== AAA+ ATPase domain-containing protein (VIT_07s0005g05160) in Vitis vinifera ==

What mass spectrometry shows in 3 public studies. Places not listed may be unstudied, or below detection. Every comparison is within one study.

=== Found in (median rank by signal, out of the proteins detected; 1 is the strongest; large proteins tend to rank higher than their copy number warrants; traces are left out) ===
- leaf petiole (Vitis vinifera with Grapevine red blotch virus) | rank 750 of 4000 (1 study)
- berry mesocarp | rank 500 of 1400 (1 study)
- leaf petiole | rank 870 of 3900 (1 study)
- berry skin | rank 480 of 1000 (1 study)
- young leaf (Vitis vinifera with Grapevine red blotch virus) | rank 780 of 2400 (1 study)
- young leaf | rank 810 of 2400 (1 study)
- berry skin (Vitis vinifera with Vitis labrusca) | rank 480 of 820 (1 study)
- berry skin (Vitis vinifera with Vitis berlandieri with Vitis riparia) | rank 590 of 1000 (1 study)
- leaf (Vitis vinifera with Grapevine red blotch virus) | rank 1000 of 3000 (1 study)
- leaf | rank 1200 of 2900 (1 study)